Ext2 (Exostosin-2), Mus musculus

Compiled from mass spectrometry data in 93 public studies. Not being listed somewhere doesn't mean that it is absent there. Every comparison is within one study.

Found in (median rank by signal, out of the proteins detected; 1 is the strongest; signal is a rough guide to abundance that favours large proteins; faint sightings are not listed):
- amniotic fluid — #230 of 530 (1 study)
- ascites — #420 of 1500 (2 studies, 400 to 440)
- pancreas — #1400 of 7900 (1 study)
- blood myeloid cells — #1400 of 6000 (1 study)
- blood plasma — #600 of 880 (5 studies, 520 to 820)
- fibroblasts — #2000 of 7900 (1 study)
- cerebrospinal fluid — #1100 of 2100 (2 studies, 1000 to 1100)
- somites — #2300 of 7500 (1 study)
- pericytes — #1900 of 5000 (1 study)
- podocytes — #2400 of 7400 (1 study)
- anterior presomitic mesoderm — #2400 of 7500 (1 study)
- fetal liver HSPCs — #1600 of 3300 (1 study)
- posterior presomitic mesoderm — #2700 of 7400 (1 study)
- heart — #2500 of 5300 (2 studies, 1900 to 3000)
- Hepa 1-6 cells — #3000 of 7800 (1 study)
- cortical astrocytes — #2700 of 6500 (1 study)
- NSC-34 cells — #3000 of 6300 (1 study)
- KP-1 cells — #2300 of 3600 (1 study)
- MIN6 cells — #3500 of 8300 (1 study)
- astrocytes — #2900 of 5500 (1 study)
- embryo head — #3400 of 7400 (1 study)
- embryonic fibroblasts — #3400 of 6800 (11 studies, middle half 2900 to 3600)
- C2C12 cells — #3500 of 7200 (1 study)
- IMG microglial cells — #3900 of 8300 (1 study)
- cortical neurons — #4200 of 8600 (1 study)
- cardiomyocytes — #3400 of 5500 (3 studies, 610 to 3700)
- tenocytes — #3700 of 6200 (1 study)
- retinal progenitor cells — #3300 of 4700 (1 study)
- hepatoma cells — #4500 of 8600 (1 study)
- pancreatic islets — #4500 of 8500 (2 studies, 4100 to 4900)
- primary neurons — #4700 of 9200 (1 study)
- glomeruli — #4900 of 9700 (1 study)
- N9 microglia — #4100 of 6300 (1 study)
- E0771 cells — #4100 of 6000 (1 study)
- Th2 cells — #4500 of 7200 (1 study)
- embryonic stem cells — #4800 of 7500 (2 studies, 3800 to 5700)
- kidney — #5200 of 8700 (2 studies, 4000 to 6400)
- ML-1 cells — #4700 of 7100 (1 study)
- thoracic aorta — #4900 of 7900 (1 study)
- activated B cells — #4900 of 7800 (2 studies, 4200 to 5700)
- lung fibroblasts — #4700 of 7100 (1 study)
- CD8+ T cells — #4700 of 6900 (3 studies, 3900 to 4700)
- ovary — #5000 of 7900 (1 study)
- glomerulus — #4800 of 7200 (2 studies, 4200 to 5400)
- striatum — #5300 of 8800 (1 study)
- bone marrow-derived macrophages — #5100 of 7800 (1 study)
- testis — #5600 of 8900 (2 studies, 4900 to 6200)
- liver — #5400 of 8400 (4 studies, 2800 to 7100)
- lung — #6300 of 9700 (1 study)
- spinal cord macrophages — #5800 of 8400 (1 study)
- brain — #7000 of 11000 (1 study)

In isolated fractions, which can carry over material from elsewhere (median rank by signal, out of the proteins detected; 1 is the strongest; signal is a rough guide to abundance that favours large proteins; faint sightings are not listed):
- reprogrammed hepatocytes, culture medium — #100 of 1700 (1 study)
- SCLC cells, extracellular vesicles — #220 of 2300 (1 study)
- 8661 pancreatic cancer cells, culture medium — #250 of 2600 (1 study)
- pancreatic cancer cells, culture medium — #310 of 2800 (1 study)
- Melan-A cells, extracellular vesicles — #240 of 830 (1 study)
- 9091 pancreatic cancer cells, culture medium — #570 of 2700 (1 study)
- astrocytes, culture medium — #990 of 3400 (1 study)
- bone marrow, membranes — #1700 of 8900 (1 study)

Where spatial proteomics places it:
- endoplasmic reticulum and golgi apparatus — E14TG2a cells

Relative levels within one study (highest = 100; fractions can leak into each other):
- fractions of 4T1 cells: motile vesicles 100, small extracellular vesicles 37, 2800 g pellet 30, blebbisomes 26, down to large extracellular vesicles 14

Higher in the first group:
- low-quality vs standard-quality feeder layer, medium at 6 h, in conditioned medium of lethally irradiated mouse 3T3-J2 fibroblast feeder cells: 4.2x (n=3)
- low-quality vs standard-quality feeder layer, medium at 16 h, in conditioned medium of lethally irradiated mouse 3T3-J2 fibroblast feeder cells: 3.7x (n=3)
- activated vs naive, in primary B cells from mouse lymph nodes: quantified only in Activated control (n=3)
- LPS and IL-4 (24 h) vs naive, in CD19+ B cells sorted from lymph nodes of adult C57BL/6 mice: quantified only in LPS + IL-4 (n=3)
- anti-IgM + IL-4 (40 h) vs naive, in B cells purified from lymph nodes of adult C57BL/6 mice: quantified only in IgM + IL-4 (n=3)
- insulin (10 nM, 6 h) vs untreated, in conditioned serum-free medium of differentiated C2C12 myotubes: 2.2x (n=5)
- CD3/CD28 activation for 24 h vs non-stimulated, empty vector, in primary CD4+ T cells from mice transduced with an empty vector: 1.5x (n=4)
- CD3/CD28 activation for 48 h vs non-stimulated, empty vector, in primary CD4+ T cells from mice transduced with an empty vector: 1.8x (n=4)
- wild-type C. rodentium-attached cells (6 dpi) vs uninfected, in EpCAM+ colonic epithelial cells sorted from distal colon of C57BL/6 mice: 1.4x (n=3)
- CYLD-deficient vs wild-type, day 3 of reprogramming, in mouse embryonic fibroblasts and early iPSC colonies during reprogramming with Yamanaka factors: 1.7x (n=3)
- zygotene vs leptotene spermatocytes, in sorted male germ cells from mouse testis: 2x (n=3)
- early pachytene vs zygotene spermatocytes, in sorted male germ cells from mouse testis: 2.1x (n=3)

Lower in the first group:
- trametinib plus nintedanib (3 days) vs untreated, in secreted proteins in concentrated culture supernatant of mouse 9091 pancreatic cancer cells: 2.4x (n=3)
- trametinib plus nintedanib (7 days) vs untreated, in secreted proteins in concentrated culture supernatant of mouse 9091 pancreatic cancer cells: 2.9x (n=3)
- day 17 vs day 15, in amniotic fluid of mouse fetuses: 9.9x (n=3)
- day 17 vs day 11, in amniotic fluid of mouse fetuses: 12x (n=3)
- rapamycin vs no rapamycin, both with anti-IgM + anti-CD40 + IL-4, in primary B cells from mouse lymph nodes, activated in culture: 4.7x (n=3)
- MYCi361 vs untreated, both activated, in primary B cells from mouse lymph nodes: 3.3x (n=3)
- 12 days after Trypanosoma brucei brucei infection vs before infection, in haptoglobin-knockout mice, in blood plasma of haptoglobin-knockout mice: 1.9x (n=3)
- day 3 vs day 0 of reprogramming, wild-type, in mouse embryonic fibroblasts and early iPSC colonies during reprogramming with Yamanaka factors: 2.3x (n=3)
- BB94 vs DMSO, in conditioned medium of cultured pancreatic cancer cells derived from KPCP mouse tumors: 2.1x (n=3)
- siRNA knockdown vs negative control siRNA, in cultured NG2-positive pericytes from mouse skin: 2.2x (n=3)
- 14-week-old vs 4-week-old females, in sciatic nerve of C57BL/6J mice: 1.6x (n=3)

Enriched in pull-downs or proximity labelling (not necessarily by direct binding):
- C15-TurboID proximity labeling vs 802-TurboID control, in streptavidin pull-downs from mouse cells expressing ectromelia virus C15 protein constructs: 2.2x (n=5)
- Biotin-pd7SK pull-down vs scrambled Biotin-scr control, in streptavidin pull-downs with biotinylated RNA oligonucleotides from lysate of mouse NSC-34 cells: quantified only in 7SK pull-down (n=3)

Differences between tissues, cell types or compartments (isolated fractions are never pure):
- MoVes vs small EVs, in extracellular vesicles from mouse 4T1 breast cancer cells: 3x higher (n=3)
- MoVes vs large EVs, in extracellular vesicles from mouse 4T1 breast cancer cells: 6.2x higher (n=3)
- cTECs vs mTECs, in Mus musculus: 1.8x lower (n=3)